== RHTO_00710 (Glutathione S-transferase) in Rhodotorula toruloides ==

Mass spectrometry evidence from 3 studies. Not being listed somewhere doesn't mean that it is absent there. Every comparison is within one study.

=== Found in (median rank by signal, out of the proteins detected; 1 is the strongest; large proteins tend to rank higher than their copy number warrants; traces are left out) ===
- cultured cells  #630 of 2800 (3 studies, 450 to 720)

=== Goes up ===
- xylose vs glucose as sole carbon source, in Rhodotorula toruloides CBS 14 cells grown in batch bioreactor cultures under nitrogen limitation: 1.6× (n=3)
- 120 h stationary phase vs 48 h exponential phase, in Rhodotorula toruloides cells grown on xylose in batch bioreactors: 1.6× (n=3)
- 168 h late stationary phase vs 48 h exponential phase, in Rhodotorula toruloides cells grown on xylose in batch bioreactors: 1.6× (n=3)
- xylose vs glucose as carbon source, exponential phase, in Rhodotorula toruloides CCT 7815 cells grown in batch bioreactors in chemically defined mineral medium: 3.2× (n=2)